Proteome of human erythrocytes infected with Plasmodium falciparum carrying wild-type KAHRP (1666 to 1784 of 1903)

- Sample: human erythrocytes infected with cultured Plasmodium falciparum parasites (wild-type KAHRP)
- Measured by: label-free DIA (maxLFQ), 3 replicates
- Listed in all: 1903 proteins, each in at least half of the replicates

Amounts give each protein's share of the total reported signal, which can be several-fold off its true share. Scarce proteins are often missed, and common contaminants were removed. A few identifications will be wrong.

{"Gene name": "PFLG_00209", "Name": "CG1 protein", "Organism": "Plasmodium falciparum", "Share (ppm)": 5.8, "Found in": "3/3"}
{"Gene name": "NCALD/HPCA/HPCAL1", "Name": "Neurocalcin-delta", "Organism": "Homo sapiens", "Share (ppm)": 5.8, "Found in": "3/3"}
{"Gene name": "PFLG_04606", "Name": "Uncharacterized protein", "Organism": "Plasmodium falciparum", "Share (ppm)": 5.8, "Found in": "3/3"}
{"Gene name": "RPS10", "Name": "Small ribosomal subunit protein eS10", "Organism": "Homo sapiens", "Share (ppm)": 5.8, "Found in": "3/3"}
{"Gene name": "PFLG_02317", "Name": "SPX domain-containing protein", "Organism": "Plasmodium falciparum", "Share (ppm)": 5.8, "Found in": "3/3"}
{"Gene name": "SCFD2", "Name": "Sec1 family domain-containing protein 2", "Organism": "Homo sapiens", "Share (ppm)": 5.7, "Found in": "3/3"}
{"Gene name": "VKORC1L1", "Name": "Vitamin K epoxide reductase complex subunit 1-like protein 1", "Organism": "Homo sapiens", "Share (ppm)": 5.7, "Found in": "3/3"}
{"Gene name": "SLC12A6", "Name": "Solute carrier family 12 member 6", "Organism": "Homo sapiens", "Share (ppm)": 5.7, "Found in": "3/3"}
{"Gene name": "DYNLL1", "Name": "Dynein light chain 1, cytoplasmic", "Organism": "Homo sapiens", "Share (ppm)": 5.7, "Found in": "3/3"}
{"Gene name": "PFLG_01305", "Name": "GTPase subfamily protein", "Organism": "Plasmodium falciparum", "Share (ppm)": 5.7, "Found in": "2/3"}
{"Gene name": "ECPAS", "Name": "Proteasome adapter and scaffold protein ECM29", "Organism": "Homo sapiens", "Share (ppm)": 5.7, "Found in": "3/3"}
{"Gene name": "PFLG_00563", "Name": "Multidrug resistance protein", "Organism": "Plasmodium falciparum", "Share (ppm)": 5.6, "Found in": "2/3"}
{"Gene name": "KRT8", "Name": "Keratin, type II cytoskeletal 8", "Organism": "Homo sapiens", "Share (ppm)": 5.6, "Found in": "2/3"}
{"Gene name": "TKT", "Name": "Transketolase", "Organism": "Homo sapiens", "Share (ppm)": 5.6, "Found in": "3/3"}
{"Gene name": "MED6", "Name": "Mediator of RNA polymerase II transcription subunit 6", "Organism": "Plasmodium falciparum", "Share (ppm)": 5.6, "Found in": "2/3"}
{"Gene name": "PFLG_02105", "Name": "Uncharacterized protein", "Organism": "Plasmodium falciparum", "Share (ppm)": 5.6, "Found in": "3/3"}
{"Gene name": "PFLG_00433", "Name": "histidinol-phosphate transaminase", "Organism": "Plasmodium falciparum", "Share (ppm)": 5.6, "Found in": "2/3"}
{"Gene name": "PFLG_02990", "Name": "Uncharacterized protein", "Organism": "Plasmodium falciparum", "Share (ppm)": 5.6, "Found in": "3/3"}
{"Gene name": "DUSP23", "Name": "Dual specificity protein phosphatase 23", "Organism": "Homo sapiens", "Share (ppm)": 5.5, "Found in": "3/3"}
{"Gene name": "CIB1", "Name": "Calcium and integrin-binding protein 1", "Organism": "Homo sapiens", "Share (ppm)": 5.5, "Found in": "2/3"}
{"Gene name": "PFLG_01884", "Name": "Uncharacterized protein", "Organism": "Plasmodium falciparum", "Share (ppm)": 5.5, "Found in": "2/3"}
{"Gene name": "DHRS7B", "Name": "Dehydrogenase/reductase SDR family member 7B", "Organism": "Homo sapiens", "Share (ppm)": 5.5, "Found in": "2/3"}
{"Gene name": "CPN2", "Name": "Carboxypeptidase N subunit 2", "Organism": "Homo sapiens", "Share (ppm)": 5.5, "Found in": "3/3"}
{"Gene name": "GUK1", "Name": "Guanylate kinase", "Organism": "Homo sapiens", "Share (ppm)": 5.5, "Found in": "2/3"}
{"Gene name": "PFLG_01497", "Name": "RNA-binding protein c", "Organism": "Plasmodium falciparum", "Share (ppm)": 5.5, "Found in": "2/3"}
{"Gene name": "LASP1", "Name": "LIM and SH3 domain protein 1", "Organism": "Homo sapiens", "Share (ppm)": 5.5, "Found in": "3/3"}
{"Gene name": "C2", "Name": "Complement C2", "Organism": "Homo sapiens", "Share (ppm)": 5.4, "Found in": "3/3"}
{"Gene name": "PFLG_02772", "Name": "NUC153 domain-containing protein", "Organism": "Plasmodium falciparum", "Share (ppm)": 5.4, "Found in": "2/3"}
{"Gene name": "PFLG_03146", "Name": "Uncharacterized protein", "Organism": "Plasmodium falciparum", "Share (ppm)": 5.4, "Found in": "3/3"}
{"Gene name": "SERPINI2", "Name": "Serpin I2", "Organism": "Homo sapiens", "Share (ppm)": 5.4, "Found in": "2/3"}
{"Gene name": "PFLG_01262", "Name": "Uncharacterized protein", "Organism": "Plasmodium falciparum", "Share (ppm)": 5.4, "Found in": "2/3"}
{"Gene name": "PFLG_01747", "Name": "Uncharacterized protein", "Organism": "Plasmodium falciparum", "Share (ppm)": 5.4, "Found in": "2/3"}
{"Gene name": "PFLG_01247", "Name": "Ribonuclease PIN domain-containing protein", "Organism": "Plasmodium falciparum", "Share (ppm)": 5.4, "Found in": "3/3"}
{"Gene name": "PFLG_02526", "Name": "Uncharacterized protein", "Organism": "Plasmodium falciparum", "Share (ppm)": 5.4, "Found in": "3/3"}
{"Gene name": "EIF2S2", "Name": "Eukaryotic translation initiation factor 2 subunit 2", "Organism": "Homo sapiens", "Share (ppm)": 5.4, "Found in": "3/3"}
{"Gene name": "PFLG_02264", "Name": "DNA topoisomerase", "Organism": "Plasmodium falciparum", "Share (ppm)": 5.3, "Found in": "2/3"}
{"Gene name": "HNRNPAB", "Name": "Heterogeneous nuclear ribonucleoprotein A/B", "Organism": "Homo sapiens", "Share (ppm)": 5.3, "Found in": "3/3"}
{"Gene name": "ATXN3", "Name": "Ataxin-3", "Organism": "Homo sapiens", "Share (ppm)": 5.3, "Found in": "2/3"}
{"Gene name": "VPS35", "Name": "Vacuolar protein sorting-associated protein 35", "Organism": "Homo sapiens", "Share (ppm)": 5.3, "Found in": "3/3"}
{"Gene name": "CNPY2", "Name": "Protein canopy homolog 2", "Organism": "Homo sapiens", "Share (ppm)": 5.3, "Found in": "3/3"}
{"Gene name": "PFLG_00189", "Name": "FCH domain-containing protein", "Organism": "Plasmodium falciparum", "Share (ppm)": 5.3, "Found in": "3/3"}
{"Gene name": "ARHGDIA", "Name": "Rho GDP-dissociation inhibitor 1", "Organism": "Homo sapiens", "Share (ppm)": 5.3, "Found in": "3/3"}
{"Gene name": "PFLG_01220", "Name": "Exoribonuclease", "Organism": "Plasmodium falciparum", "Share (ppm)": 5.3, "Found in": "2/3"}
{"Gene name": "PFLG_01647", "Name": "Methionine aminopeptidase", "Organism": "Plasmodium falciparum", "Share (ppm)": 5.3, "Found in": "3/3"}
{"Gene name": "PFLG_00260", "Name": "PI3K/PI4K catalytic domain-containing protein", "Organism": "Plasmodium falciparum", "Share (ppm)": 5.3, "Found in": "2/3"}
{"Gene name": "VPS25", "Name": "Vacuolar protein-sorting-associated protein 25", "Organism": "Homo sapiens", "Share (ppm)": 5.2, "Found in": "3/3"}
{"Gene name": "PFLG_02112", "Name": "Thioredoxin-like fold domain-containing protein", "Organism": "Plasmodium falciparum", "Share (ppm)": 5.2, "Found in": "2/3"}
{"Gene name": "PFLG_03073", "Name": "Uncharacterized protein", "Organism": "Plasmodium falciparum", "Share (ppm)": 5.2, "Found in": "3/3"}
{"Gene name": "PFLG_01234", "Name": "Uncharacterized protein", "Organism": "Plasmodium falciparum", "Share (ppm)": 5.2, "Found in": "3/3"}
{"Gene name": "PFLG_01327", "Name": "tRNA/rRNA methyltransferase SpoU type domain-containing protein", "Organism": "Plasmodium falciparum", "Share (ppm)": 5.2, "Found in": "2/3"}
{"Gene name": "PFLG_02873", "Name": "Trafficking protein particle complex subunit 13 N-terminal domain-containing protein", "Organism": "Plasmodium falciparum", "Share (ppm)": 5.2, "Found in": "3/3"}
{"Gene name": "COPS5", "Name": "COP9 signalosome complex subunit 5", "Organism": "Homo sapiens", "Share (ppm)": 5.1, "Found in": "2/3"}
{"Gene name": "LYN", "Name": "Tyrosine-protein kinase Lyn", "Organism": "Homo sapiens", "Share (ppm)": 5.1, "Found in": "3/3"}
{"Gene name": "PFLG_01814", "Name": "Uncharacterized protein", "Organism": "Plasmodium falciparum", "Share (ppm)": 5.1, "Found in": "3/3"}
{"Gene name": "XPNPEP1", "Name": "Xaa-Pro aminopeptidase 1", "Organism": "Homo sapiens", "Share (ppm)": 5.1, "Found in": "2/3"}
{"Gene name": "APOC2", "Name": "Apolipoprotein C-II", "Organism": "Homo sapiens", "Share (ppm)": 5.1, "Found in": "2/3"}
{"Gene name": "MYDGF", "Name": "Myeloid-derived growth factor", "Organism": "Homo sapiens", "Share (ppm)": 5.1, "Found in": "2/3"}
{"Gene name": "RPL7", "Name": "Large ribosomal subunit protein uL30", "Organism": "Homo sapiens", "Share (ppm)": 5.1, "Found in": "3/3"}
{"Gene name": "VDAC2", "Name": "Non-selective voltage-gated ion channel VDAC2", "Organism": "Homo sapiens", "Share (ppm)": 5, "Found in": "3/3"}
{"Gene name": "PFLG_02370", "Name": "Uncharacterized protein", "Organism": "Plasmodium falciparum", "Share (ppm)": 5, "Found in": "2/3"}
{"Gene name": "ESYT1", "Name": "Extended synaptotagmin-1", "Organism": "Homo sapiens", "Share (ppm)": 5, "Found in": "3/3"}
{"Gene name": "PFLG_00235", "Name": "Uncharacterized protein", "Organism": "Plasmodium falciparum", "Share (ppm)": 5, "Found in": "2/3"}
{"Gene name": "NPM1", "Name": "Nucleophosmin", "Organism": "Homo sapiens", "Share (ppm)": 5, "Found in": "3/3"}
{"Gene name": "PFLG_02784", "Name": "Uncharacterized protein", "Organism": "Plasmodium falciparum", "Share (ppm)": 5, "Found in": "3/3"}
{"Gene name": "SERPINC1", "Name": "Antithrombin-III", "Organism": "Homo sapiens", "Share (ppm)": 5, "Found in": "3/3"}
{"Gene name": "PFLG_02532", "Name": "SNARE protein", "Organism": "Plasmodium falciparum", "Share (ppm)": 5, "Found in": "3/3"}
{"Gene name": "PFLG_01590", "Name": "Adenylate kinase isoenzyme 6 homolog", "Organism": "Plasmodium falciparum", "Share (ppm)": 5, "Found in": "3/3"}
{"Gene name": "PFLG_03003", "Name": "Uncharacterized protein", "Organism": "Plasmodium falciparum", "Share (ppm)": 5, "Found in": "3/3"}
{"Gene name": "HUWE1", "Name": "E3 ubiquitin-protein ligase HUWE1", "Organism": "Homo sapiens", "Share (ppm)": 5, "Found in": "2/3"}
{"Gene name": "PFLG_00321", "Name": "RNA and export factor binding protein", "Organism": "Plasmodium falciparum", "Share (ppm)": 4.9, "Found in": "2/3"}
{"Gene name": "PFLG_00842", "Name": "DNA-directed RNA polymerase 2 subunit", "Organism": "Plasmodium falciparum", "Share (ppm)": 4.9, "Found in": "3/3"}
{"Gene name": "TXNRD1", "Name": "Thioredoxin reductase 1, cytoplasmic", "Organism": "Homo sapiens", "Share (ppm)": 4.9, "Found in": "3/3"}
{"Gene name": "PFLG_01394", "Name": "Uncharacterized protein", "Organism": "Plasmodium falciparum", "Share (ppm)": 4.9, "Found in": "2/3"}
{"Gene name": "PFLG_00844", "Name": "Uncharacterized protein", "Organism": "Plasmodium falciparum", "Share (ppm)": 4.9, "Found in": "2/3"}
{"Gene name": "PFLG_01551", "Name": "Helicase ATP-binding domain-containing protein", "Organism": "Plasmodium falciparum", "Share (ppm)": 4.9, "Found in": "3/3"}
{"Gene name": "PFLG_01358", "Name": "Uncharacterized protein", "Organism": "Plasmodium falciparum", "Share (ppm)": 4.8, "Found in": "3/3"}
{"Gene name": "PFLG_01397", "Name": "Phosphatidylinositol-4-phosphate 5-kinase", "Organism": "Plasmodium falciparum", "Share (ppm)": 4.7, "Found in": "3/3"}
{"Gene name": "ATP1B2", "Name": "Sodium/potassium-transporting ATPase subunit beta-2", "Organism": "Homo sapiens", "Share (ppm)": 4.7, "Found in": "3/3"}
{"Gene name": "PFLG_02281", "Name": "Uncharacterized protein", "Organism": "Plasmodium falciparum", "Share (ppm)": 4.7, "Found in": "3/3"}
{"Gene name": "PFLG_01180", "Name": "Uncharacterized protein", "Organism": "Plasmodium falciparum", "Share (ppm)": 4.7, "Found in": "3/3"}
{"Gene name": "LMNA", "Name": "Prelamin-A/C", "Organism": "Homo sapiens", "Share (ppm)": 4.6, "Found in": "2/3"}
{"Gene name": "PFLG_01690", "Name": "CCAAT-box DNA binding protein subunit B", "Organism": "Plasmodium falciparum", "Share (ppm)": 4.6, "Found in": "3/3"}
{"Gene name": "TMEM205", "Name": "Transmembrane protein 205", "Organism": "Homo sapiens", "Share (ppm)": 4.5, "Found in": "3/3"}
{"Gene name": "RNPEP", "Name": "Aminopeptidase B", "Organism": "Homo sapiens", "Share (ppm)": 4.5, "Found in": "2/3"}
{"Gene name": "PFLG_00704", "Name": "non-specific serine/threonine protein kinase", "Organism": "Plasmodium falciparum", "Share (ppm)": 4.5, "Found in": "3/3"}
{"Gene name": "PFLG_02991", "Name": "G domain-containing protein", "Organism": "Plasmodium falciparum", "Share (ppm)": 4.5, "Found in": "2/3"}
{"Gene name": "PFLG_01806", "Name": "Transcription factor with AP2 domain(S)", "Organism": "Plasmodium falciparum", "Share (ppm)": 4.5, "Found in": "2/3"}
{"Gene name": "PFLG_00511", "Name": "Vacuolar protein sorting-associated protein 16", "Organism": "Plasmodium falciparum", "Share (ppm)": 4.4, "Found in": "2/3"}
{"Gene name": "PFLG_02937", "Name": "ATPase", "Organism": "Plasmodium falciparum", "Share (ppm)": 4.4, "Found in": "2/3"}
{"Gene name": "ACAT2", "Name": "Acetyl-CoA acetyltransferase, cytosolic", "Organism": "Homo sapiens", "Share (ppm)": 4.4, "Found in": "3/3"}
{"Gene name": "PFLG_02788", "Name": "Uncharacterized protein", "Organism": "Plasmodium falciparum", "Share (ppm)": 4.4, "Found in": "3/3"}
{"Gene name": "NAP1L1", "Name": "Nucleosome assembly protein 1-like 1", "Organism": "Homo sapiens", "Share (ppm)": 4.4, "Found in": "3/3"}
{"Gene name": "PFLG_01285", "Name": "Glutamate dehydrogenase", "Organism": "Plasmodium falciparum", "Share (ppm)": 4.4, "Found in": "2/3"}
{"Gene name": "PFLG_02621", "Name": "Uncharacterized protein", "Organism": "Plasmodium falciparum", "Share (ppm)": 4.3, "Found in": "3/3"}
{"Gene name": "PFLG_01250", "Name": "DNA repair protein rhp16", "Organism": "Plasmodium falciparum", "Share (ppm)": 4.3, "Found in": "2/3"}
{"Gene name": "PFLG_01681", "Name": "Transmembrane protein", "Organism": "Plasmodium falciparum", "Share (ppm)": 4.3, "Found in": "2/3"}
{"Gene name": "CYB5B", "Name": "Cytochrome b5 type B", "Organism": "Homo sapiens", "Share (ppm)": 4.3, "Found in": "3/3"}
{"Gene name": "PFLG_00130", "Name": "Pre-mRNA-splicing factor CWF18", "Organism": "Plasmodium falciparum", "Share (ppm)": 4.3, "Found in": "3/3"}
{"Gene name": "COPS8", "Name": "COP9 signalosome complex subunit 8", "Organism": "Homo sapiens", "Share (ppm)": 4.3, "Found in": "3/3"}
{"Gene name": "PFLG_01789", "Name": "Uncharacterized protein", "Organism": "Plasmodium falciparum", "Share (ppm)": 4.2, "Found in": "2/3"}
{"Gene name": "PFLG_02306", "Name": "Uncharacterized protein", "Organism": "Plasmodium falciparum", "Share (ppm)": 4.2, "Found in": "3/3"}
{"Gene name": "PFLG_01755", "Name": "Formin 2", "Organism": "Plasmodium falciparum", "Share (ppm)": 4.2, "Found in": "3/3"}
{"Gene name": "PFLG_02994", "Name": "Uncharacterized protein", "Organism": "Plasmodium falciparum", "Share (ppm)": 4.2, "Found in": "2/3"}
{"Gene name": "PFLG_02571", "Name": "N-acetyl glucosamine phosphate mutase", "Organism": "Plasmodium falciparum", "Share (ppm)": 4.2, "Found in": "3/3"}
{"Gene name": "PFLG_02110", "Name": "EF-hand domain-containing protein", "Organism": "Plasmodium falciparum", "Share (ppm)": 4.2, "Found in": "2/3"}
{"Gene name": "PFLG_00898", "Name": "ABC transporter", "Organism": "Plasmodium falciparum", "Share (ppm)": 4.2, "Found in": "2/3"}
{"Gene name": "PFLG_01606", "Name": "Uncharacterized protein", "Organism": "Plasmodium falciparum", "Share (ppm)": 4.2, "Found in": "3/3"}
{"Gene name": "PFLG_02775", "Name": "Exosome RNA helicase MTR4-like beta-barrel domain-containing protein", "Organism": "Plasmodium falciparum", "Share (ppm)": 4.2, "Found in": "2/3"}
{"Gene name": "PFLG_00303", "Name": "Uncharacterized protein", "Organism": "Plasmodium falciparum", "Share (ppm)": 4.1, "Found in": "2/3"}
{"Gene name": "PFLG_02158", "Name": "Uncharacterized protein", "Organism": "Plasmodium falciparum", "Share (ppm)": 4.1, "Found in": "2/3"}
{"Gene name": "PFLG_02097", "Name": "Uncharacterized protein", "Organism": "Plasmodium falciparum", "Share (ppm)": 4, "Found in": "3/3"}
{"Gene name": "DAD1", "Name": "Dolichyl-diphosphooligosaccharide--protein glycosyltransferase subunit DAD1", "Organism": "Homo sapiens", "Share (ppm)": 4, "Found in": "2/3"}
{"Gene name": "PFLG_01880", "Name": "Uncharacterized protein", "Organism": "Plasmodium falciparum", "Share (ppm)": 4, "Found in": "2/3"}
{"Gene name": "PFLG_01536", "Name": "Pseudouridylate synthase", "Organism": "Plasmodium falciparum", "Share (ppm)": 4, "Found in": "2/3"}
{"Gene name": "STK11", "Name": "Serine/threonine-protein kinase STK11", "Organism": "Homo sapiens", "Share (ppm)": 4, "Found in": "3/3"}
{"Gene name": "WDFY1", "Name": "WD repeat and FYVE domain-containing protein 1", "Organism": "Homo sapiens", "Share (ppm)": 4, "Found in": "3/3"}
{"Gene name": "HNRNPU", "Name": "Heterogeneous nuclear ribonucleoprotein U", "Organism": "Homo sapiens", "Share (ppm)": 3.9, "Found in": "3/3"}
{"Gene name": "C2orf88", "Name": "Small membrane A-kinase anchor protein", "Organism": "Homo sapiens", "Share (ppm)": 3.9, "Found in": "3/3"}
{"Gene name": "PFLG_01525", "Name": "Uncharacterized protein", "Organism": "Plasmodium falciparum", "Share (ppm)": 3.9, "Found in": "3/3"}